**NP_001264684.1 large ribosomal subunit protein eL31, Gallus gallus**

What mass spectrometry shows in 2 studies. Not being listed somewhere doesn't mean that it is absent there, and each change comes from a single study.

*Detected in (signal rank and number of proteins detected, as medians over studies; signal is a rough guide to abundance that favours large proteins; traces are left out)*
- egg tooth — rank 150 of 1400 (1 study)
- upper beak epithelium — rank 170 of 1500 (1 study)
- DF-1 cells (Gallus gallus with Infectious bursal disease virus) — rank 540 of 2900 (1 study)
- DF-1 cells — rank 740 of 2800 (1 study)